== Glyoxylate and hydroxypyruvate reductase (GRHPR), Sus scrofa ==

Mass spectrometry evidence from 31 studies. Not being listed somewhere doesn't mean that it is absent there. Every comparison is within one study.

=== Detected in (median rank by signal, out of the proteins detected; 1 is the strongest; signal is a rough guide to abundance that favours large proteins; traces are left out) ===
* oocytes [no. 42 of 1700 (1 study)]
* liver [no. 200 of 3700 (2 studies)]
* fermented sausage (Sus scrofa with Lactococcus lactis) [no. 160 of 1900 (1 study)]
* kidney [no. 360 of 3300 (1 study)]
* pancreas [no. 520 of 6500 (2 studies, 520 to 530)]
* skeletal muscle [no. 220 of 780 (1 study)]
* heart left ventricle [no. 510 of 3500 (1 study)]
* pituitary gland [no. 800 of 6400 (1 study)]
* longissimus dorsi muscle [no. 750 of 5100 (1 study)]
* caudate nucleus [no. 800 of 5100 (1 study)]
* cerebral cortex [no. 770 of 4600 (1 study)]
* right ventricle [no. 870 of 5000 (1 study)]
* left ventricle [no. 880 of 5000 (1 study)]
* right atrium [no. 990 of 5200 (1 study)]
* skeletal muscle [no. 600 of 1900 (2 studies, 510 to 690)]
* left atrium [no. 1100 of 5200 (1 study)]
* jejunum [no. 560 of 1300 (1 study)]
* breast [no. 850 of 2200 (1 study)]
* peripheral blood mononuclear cells [no. 980 of 2800 (1 study)]
* IPEC-J2 cells (Sus scrofa with Salmonella enterica) [no. 870 of 2100 (1 study)]
* lung [no. 1200 of 4200 (2 studies, 1100 to 1400)]
* endometrium [no. 1400 of 5100 (1 study)]
* pancreatic ductal organoids [no. 1800 of 8300 (1 study)]
* heart [no. 960 of 2400 (1 study)]
* IPEC-J2 cells [no. 950 of 2000 (1 study)]
* lung [no. 1500 of 4600 (1 study)]
* artery [no. 1100 of 2100 (1 study)]
* lung lower lobe [no. 1400 of 3200 (1 study)]
* lung upper lobe [no. 1400 of 2900 (1 study)]
* duodenum [no. 1700 of 3500 (1 study)]
* granulosa cells [no. 2000 of 4300 (1 study)]
* airway leukocytes [no. 1600 of 2400 (1 study)]
* jejunum [no. 1900 of 3500 (1 study)]
* anterior pituitary cells [no. 3500 of 6400 (1 study)]

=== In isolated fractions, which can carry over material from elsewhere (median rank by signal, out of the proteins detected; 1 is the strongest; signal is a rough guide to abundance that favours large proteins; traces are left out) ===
* liver, cytosol [no. 66 of 1300 (1 study)]
* kidney, cytosol [no. 260 of 1600 (1 study)]
* liver, microsomes [no. 380 of 1800 (1 study)]

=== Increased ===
* blood plasma of female Yorkshire pigs depleted of abundant proteins, 36 h into the experiment; abdominal sepsis with early APRV vs sham laparotomy: 6.1-fold (n=4)
* longissimus dorsi muscle of large-body Lijiang pigs; 6 months vs 0 months old, large-body Lijiang pigs: 3.3-fold (n=3)
* longissimus dorsi muscle of small-body Lijiang pigs; 6 months vs 0 months old, small-body Lijiang pigs: 4.5-fold (n=3)

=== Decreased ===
* jejunum of 7-day-old piglets; PEDV infection vs uninfected control: 3.7-fold (n=7)
* skeletal muscle (tibialis cranialis) of 3.5-month-old pigs; Duchenne muscular dystrophy model (DMD exon 52 deletion) vs wild type: 1.7-fold (n=3)